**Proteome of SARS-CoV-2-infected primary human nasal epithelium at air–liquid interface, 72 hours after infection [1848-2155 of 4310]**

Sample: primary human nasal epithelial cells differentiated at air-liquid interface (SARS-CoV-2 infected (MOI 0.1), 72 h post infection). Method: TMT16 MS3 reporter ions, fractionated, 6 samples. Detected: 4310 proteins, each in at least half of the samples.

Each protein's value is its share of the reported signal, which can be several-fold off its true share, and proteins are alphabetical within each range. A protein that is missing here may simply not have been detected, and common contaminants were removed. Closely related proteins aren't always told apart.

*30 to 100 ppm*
Gene	Name
AASS	Alpha-aminoadipic semialdehyde synthase, mitochondrial
ABCF1	ATP-binding cassette sub-family F member 1
ABHD10	Palmitoyl-protein thioesterase ABHD10, mitochondrial
ABHD16A	Phosphatidylserine lipase ABHD16A
ABI1	Abl interactor 1
ABLIM1	Actin-binding LIM protein 1
ACADS	Short-chain specific acyl-CoA dehydrogenase, mitochondrial
ACADSB	Short/branched chain specific acyl-CoA dehydrogenase, mitochondrial
ACBD3	Golgi resident protein GCP60
ACOX1	Peroxisomal acyl-coenzyme A oxidase 1
ACTR1A	Alpha-centractin
ADK	Adenosine kinase
ADSL	Adenylosuccinate lyase
AGA	N(4)-(beta-N-acetylglucosaminyl)-L-asparaginase
AGK	Acylglycerol kinase, mitochondrial
AKT1	RAC-alpha serine/threonine-protein kinase
AMPD3	AMP deaminase 3
ANKFY1	Rabankyrin-5
ANKZF1	tRNA endonuclease ANKZF1
AP2A2	AP-2 complex subunit alpha-2
AP2S1	AP-2 complex subunit sigma
ARFGAP2	ADP-ribosylation factor GTPase-activating protein 2
ARFGAP3	ADP-ribosylation factor GTPase-activating protein 3
ARFIP2	Arfaptin-2
ARHGEF37	Rho guanine nucleotide exchange factor 37
ASPH	Aspartyl/asparaginyl beta-hydroxylase
ASRGL1	Isoaspartyl peptidase/L-asparaginase
ATP2C1	Calcium-transporting ATPase type 2C member 1
ATP6V1E1	V-type proton ATPase subunit E 1
ATP6V1H	V-type proton ATPase subunit H
ATXN2L	Ataxin-2-like protein
B9D1	B9 domain-containing protein 1
BAG3	BAG family molecular chaperone regulator 3
BAG6	Large proline-rich protein BAG6
BAZ1B	Tyrosine-protein kinase BAZ1B
BLMH	Bleomycin hydrolase
BPIFA1	BPI fold-containing family A member 1
BZW1	eIF5-mimic protein 2
C6orf132	Uncharacterized protein C6orf132
CAD	Multifunctional protein CAD
CAP2	Adenylyl cyclase-associated protein 2
CASP4	Caspase-4
CAVIN1	Caveolae-associated protein 1
CC2D1A	Coiled-coil and C2 domain-containing protein 1A
CCAR1	Cell division cycle and apoptosis regulator protein 1
CCDC22	Coiled-coil domain-containing protein 22
CCDC40	Coiled-coil domain-containing protein 40
CCDC6	Coiled-coil domain-containing protein 6
CCDC78	Coiled-coil domain-containing protein 78
CCDC88C	Protein Daple
CD151	CD151 antigen
CD38	ADP-ribosyl cyclase/cyclic ADP-ribose hydrolase 1
CD63	CD63 antigen
CEACAM5	Cell adhesion molecule CEACAM5
CEP128	Centrosomal protein of 128 kDa
CERT1	Ceramide transfer protein
CFAP157	Cilia- and flagella-associated protein 157
CFAP161	Cilia- and flagella-associated protein 161
CFAP206	Cilia- and flagella-associated protein 206
CFAP210	Cilia- and flagella- associated protein 210
CFAP53	Cilia- and flagella-associated protein 53
CFH	Complement factor H
CHD4	Chromodomain-helicase-DNA-binding protein 4
CHMP1B	Charged multivesicular body protein 1b
CHORDC1	Cysteine and histidine-rich domain-containing protein 1
CHTOP	Chromatin target of PRMT1 protein
CIMIP2C	Ciliary microtubule inner protein 2C
CISD2	CDGSH iron-sulfur domain-containing protein 2
CLDN1	Claudin-1
CLDN3	Claudin-3
CLUAP1	Clusterin-associated protein 1
CLXN	Calaxin
CNOT1	CCR4-NOT transcription complex subunit 1
CNPY2	Protein canopy homolog 2
COASY	Bifunctional coenzyme A synthase
COPS3	COP9 signalosome complex subunit 3
COX7A2L	Cytochrome c oxidase subunit 7A2-like, mitochondrial
CPOX	Oxygen-dependent coproporphyrinogen-III oxidase, mitochondrial
CPSF1	Cleavage and polyadenylation specificity factor subunit 1
CRACDL	CRACD-like protein
CRK	Adapter molecule crk
CSTF2	Cleavage stimulation factor subunit 2
CUL1	Cullin-1
CUL4B	Cullin-4B
CYB5B	Cytochrome b5 type B
CYRIB	CYFIP-related Rac1 interactor B
DAP	Death-associated protein 1
DBN1	Drebrin
DDI2	Protein DDI1 homolog 2
DDX21	Nucleolar RNA helicase 2
DHRS7	Dehydrogenase/reductase SDR family member 7
DIAPH1	Protein diaphanous homolog 1
DIS3	Exosome complex exonuclease RRP44
DNAH2	Dynein axonemal heavy chain 2
DNAJC10	DnaJ homolog subfamily C member 10
DNAJC11	DnaJ homolog subfamily C member 11
DNAL1	Dynein axonemal light chain 1
DTHD1	Death domain-containing protein 1
DUT	Deoxyuridine 5'-triphosphate nucleotidohydrolase, mitochondrial
DYNC2I2	Cytoplasmic dynein 2 intermediate chain 2
EBNA1BP2	Probable rRNA-processing protein EBP2
EEF1E1	Eukaryotic translation elongation factor 1 epsilon-1
EFCAB13	EF-hand calcium-binding domain-containing protein 13
EFHB	EF-hand domain-containing family member B
EGFR	Epidermal growth factor receptor
EHD1	EH domain-containing protein 1
EIF2AK2	Interferon-induced, double-stranded RNA-activated protein kinase
EIF3J	Eukaryotic translation initiation factor 3 subunit J
ELP1	Elongator complex protein 1
EMC1	ER membrane protein complex subunit 1
EMD	Emerin
ENDOD1	Endonuclease domain-containing 1 protein
ENPP4	Bis(5'-adenosyl)-triphosphatase ENPP4
ENSA	Alpha-endosulfine
ERMP1	Endoplasmic reticulum metallopeptidase 1
ETF1	Eukaryotic peptide chain release factor subunit 1
EXOC3	Exocyst complex component 3
EXOC5	Exocyst complex component 5
EXOC8	Exocyst complex component 8
FAF2	FAS-associated factor 2
FDFT1	Squalene synthase
FER1L6	Fer-1-like protein 6
FIP1L1	Pre-mRNA 3'-end-processing factor FIP1
FKBP15	FK506-binding protein 15
FMR1	Fragile X messenger ribonucleoprotein 1
FNTA	Protein farnesyltransferase/geranylgeranyltransferase type-1 subunit alpha
FUCA2	Plasma alpha-L-fucosidase
FUT6/FUT3/FUT5	4-galactosyl-N-acetylglucosaminide 3-alpha-L-fucosyltransferase FUT6
FYCO1	FYVE and coiled-coil domain-containing protein 1
GALK1	Galactokinase
GBF1	Golgi-specific brefeldin A-resistance guanine nucleotide exchange factor 1
GCDH	Glutaryl-CoA dehydrogenase, mitochondrial
GFM1	Elongation factor G, mitochondrial
GFM2	Ribosome-releasing factor 2, mitochondrial
GIPC1	PDZ domain-containing protein GIPC1
GNAI3	Guanine nucleotide-binding protein G(i) subunit alpha-3
GOLGA2	Golgin subfamily A member 2
GOLGB1	Golgin subfamily B member 1
GOLPH3	Golgi phosphoprotein 3
GPN1	GPN-loop GTPase 1
H6PD	GDH/6PGL endoplasmic bifunctional protein
HEBP1	Heme-binding protein 1
HMBS	Porphobilinogen deaminase
HNRNPLL	Heterogeneous nuclear ribonucleoprotein L-like
HPRT1	Hypoxanthine-guanine phosphoribosyltransferase
IDH3G	Isocitrate dehydrogenase [NAD] subunit gamma, mitochondrial
IFI35	Interferon-induced 35 kDa protein
IFT46	Intraflagellar transport protein 46 homolog
IL18	Interleukin-18
IRGQ	Immunity-related GTPase family Q protein
ISOC1	Isochorismatase domain-containing protein 1
ISYNA1	Inositol-3-phosphate synthase 1
ITGA3	Integrin alpha-3
ITGA6	Integrin alpha-6
KCTD12	BTB/POZ domain-containing protein KCTD12
KIFBP	KIF-binding protein
KLK11	Kallikrein-11
KYAT3	Kynurenine--oxoglutarate transaminase 3
LAD1	Ladinin-1
LARP1	La-related protein 1
LHPP	Phospholysine phosphohistidine inorganic pyrophosphate phosphatase
LRRC23	Leucine-rich repeat-containing protein 23
LRRC57	Leucine-rich repeat-containing protein 57
LSM8	U6 snRNA-associated Sm-like protein LSm8
MACF1	Microtubule-actin cross-linking factor 1, isoforms 1/2/3/4/5
MAIP1	m-AAA protease-interacting protein 1, mitochondrial
MAP7	Ensconsin
MAPK3	Mitogen-activated protein kinase 3
MOB1A/MOB1B	MOB kinase activator 1A
MPI	Mannose-6-phosphate isomerase
MRE11	Double-strand break repair protein MRE11
MRPL11	Large ribosomal subunit protein uL11m
MRPL22	Large ribosomal subunit protein uL22m
MRPS27	Small ribosomal subunit protein mS27
MRPS9	Small ribosomal subunit protein uS9m
MRTFB	Myocardin-related transcription factor B
MTCH1	Mitochondrial carrier homolog 1
MTOR	Serine/threonine-protein kinase mTOR
MTREX	Exosome RNA helicase MTR4
MTX2	Metaxin-2
MUC16	Mucin-16
MYBBP1A	Myb-binding protein 1A
MYDGF	Myeloid-derived growth factor
MYO1E	Unconventional myosin-Ie
NAA15	N-alpha-acetyltransferase 15, NatA auxiliary subunit
NAA50	N-alpha-acetyltransferase 50
NAE1	NEDD8-activating enzyme E1 regulatory subunit
NAGA	Alpha-N-acetylgalactosaminidase
NDRG1	Protein NDRG1
NDUFA13	NADH dehydrogenase [ubiquinone] 1 alpha subcomplex subunit 13
NDUFA6	NADH dehydrogenase [ubiquinone] 1 alpha subcomplex subunit 6
NDUFV2	NADH dehydrogenase [ubiquinone] flavoprotein 2, mitochondrial
NECAP2	Adaptin ear-binding coat-associated protein 2
NHP2	H/ACA ribonucleoprotein complex subunit 2
NOP2	28S rRNA (cytosine(4447)-C(5))-methyltransferase
NPHP4	Nephrocystin-4
NPTN	Neuroplastin
NT5C	5'(3')-deoxyribonucleotidase, cytosolic type
NT5C3A	Cytosolic 5'-nucleotidase 3A
NUP133	Nuclear pore complex protein Nup133
NUP155	Nuclear pore complex protein Nup155
NUP54	Nucleoporin p54
NUP98	Nuclear pore complex protein Nup98-Nup96
NXF1	Nuclear RNA export factor 1
OCIAD1	OCIA domain-containing protein 1
OSCP1	Protein OSCP1
OSGEP	tRNA N6-adenosine threonylcarbamoyltransferase
OXR1	Oxidation resistance protein 1
PAXX	Protein PAXX
PCCB	Propionyl-CoA carboxylase beta chain, mitochondrial
PCYT2	Ethanolamine-phosphate cytidylyltransferase
PDCD5	Programmed cell death protein 5
PDS5B	Sister chromatid cohesion protein PDS5 homolog B
PIN1	Peptidyl-prolyl cis-trans isomerase NIMA-interacting 1
PLAA	Phospholipase A-2-activating protein
PLBD1	Phospholipase B-like 1
PNN	Pinin
POGLUT3	Protein O-glucosyltransferase 3
POLDIP3	Polymerase delta-interacting protein 3
POLR1B	DNA-directed RNA polymerase I subunit RPA2
PPM1A	Protein phosphatase 1A
PPP1CA	Serine/threonine-protein phosphatase PP1-alpha catalytic subunit
PPP1R7	Protein phosphatase 1 regulatory subunit 7
PPP4R1	Serine/threonine-protein phosphatase 4 regulatory subunit 1
PRDX4	Peroxiredoxin-4
PRKAG1	5'-AMP-activated protein kinase subunit gamma-1
PRPSAP2	Phosphoribosyl pyrophosphate synthase-associated protein 2
PRRC1	Protein PRRC1
PSMB9	Proteasome subunit beta type-9
PSMD10	26S proteasome non-ATPase regulatory subunit 10
PSME3	Proteasome activator complex subunit 3
PTGR2	Prostaglandin reductase 2
PTK2	Focal adhesion kinase 1
QDPR	Dihydropteridine reductase
RAB13	Ras-related protein Rab-13
RAB8A/RAB8B	Ras-related protein Rab-8A
RABGGTA	Geranylgeranyl transferase type-2 subunit alpha
RABL6	Rab-like protein 6
RANBP3	Ran-binding protein 3
RANGAP1	Ran GTPase-activating protein 1
RAVER1	Ribonucleoprotein PTB-binding 1
RBBP9	Serine hydrolase RBBP9
RBM47	RNA-binding protein 47
RDH10	Retinol dehydrogenase 10
RECQL	ATP-dependent DNA helicase Q1
RNPS1	RNA-binding protein with serine-rich domain 1
RPIA	Ribose-5-phosphate isomerase
RPRD1B	Regulation of nuclear pre-mRNA domain-containing protein 1B
SCAMP4	Secretory carrier-associated membrane protein 4
SDF2	Stromal cell-derived factor 2
SF3B4	Splicing factor 3B subunit 4
SH3GLB1	Endophilin-B1
SIAE	Sialate O-acetylesterase
SKIC2	Superkiller complex protein 2
SKIC8	Superkiller complex protein 8
SLC44A2	Choline transporter-like protein 2
SMS	Spermine synthase
SNRPA1	U2 small nuclear ribonucleoprotein A'
SNRPF	Small nuclear ribonucleoprotein F
SNX1	Sorting nexin-1
SON	Protein SON
SPAG1	Sperm-associated antigen 1
SPINT1	Kunitz-type protease inhibitor 1
SQSTM1	Sequestosome-1
SSR1	Translocon-associated protein subunit alpha
STXBP3	Syntaxin-binding protein 3
SUMF2	Inactive C-alpha-formylglycine-generating enzyme 2
SWAP70	Switch-associated protein 70
SYNJ2BP	Synaptojanin-2-binding protein
TCEA1	Transcription elongation factor A protein 1
TCERG1	Transcription elongation regulator 1
TCIRG1	V-type proton ATPase 116 kDa subunit a 3
TJP1	Tight junction protein 1
TOM1	Target of Myb1 membrane trafficking protein
TP53I3	Quinone oxidoreductase PIG3
TPM1	Tropomyosin alpha-1 chain
TRIM2	Tripartite motif-containing protein 2
TRIM22	E3 ubiquitin-protein ligase TRIM22
TRMT1L	tRNA (guanine(27)-N(2))-dimethyltransferase
TSFM	Elongation factor Ts, mitochondrial
TSN	Translin
TSNAX	Translin-associated protein X
TUBGCP6	Gamma-tubulin complex component 6
TVP23C/TVP23B	Golgi apparatus membrane protein TVP23 homolog C
UBA5	Ubiquitin-like modifier-activating enzyme 5
UBE2L6	Ubiquitin/ISG15-conjugating enzyme E2 L6
UBTF	Nucleolar transcription factor 1
UBXN10	UBX domain-containing protein 10
UFD1	Ubiquitin recognition factor in ER-associated degradation protein 1
UNC45A	Protein unc-45 homolog A
VASP	Vasodilator-stimulated phosphoprotein
VBP1	Prefoldin subunit 3
VPS25	Vacuolar protein-sorting-associated protein 25
VTA1	Vacuolar protein sorting-associated protein VTA1 homolog
VWA8	von Willebrand factor A domain-containing protein 8
WARS2	Tryptophan--tRNA ligase, mitochondrial
WASHC2A	WASH complex subunit 2A
WDR11	WD repeat-containing protein 11
WDR37	WD repeat-containing protein 37
WDR43	WD repeat-containing protein 43
WDR54	WD repeat-containing protein 54
WFS1	Wolframin
XPO7	Exportin-7
XRN2	5'-3' exoribonuclease 2
ZC3H15	Zinc finger CCCH domain-containing protein 15
ZMPSTE24	CAAX prenyl protease 1 homolog
ZMYND10	Zinc finger MYND domain-containing protein 10
ZYX	Zyxin